Title: Plasmodium falciparum PF3D7_0802000, Glutamate dehydrogenase, putative [Q8IAM0]

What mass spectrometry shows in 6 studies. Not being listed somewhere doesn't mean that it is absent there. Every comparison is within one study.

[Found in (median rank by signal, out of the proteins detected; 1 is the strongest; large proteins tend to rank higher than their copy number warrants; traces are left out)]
  asexual blood stage (Plasmodium falciparum with Homo sapiens) [no. 520 of 5900 (1 study)]
  cultured cells [no. 780 of 3800 (2 studies, 430 to 1100)]
  cultured cells (Plasmodium falciparum with Homo sapiens) [no. 950 of 2600 (1 study)]
  gametocytes [no. 1300 of 4300 (1 study)]
  stage V gametocytes [no. 1100 of 2300 (1 study)]

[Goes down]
  GID2 knockout vs wild type — Plasmodium falciparum parasites in cultured human red blood cells, whole cell lysate — 2.1-fold (n=5)

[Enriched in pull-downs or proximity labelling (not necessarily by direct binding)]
  PfSAMS-GFP-BirA pull-down vs wild-type NF54 control pull-down — streptavidin pull-downs from schizont-stage Plasmodium falciparum NF54 parasites cultured in human erythrocytes — 3.4-fold (n=3)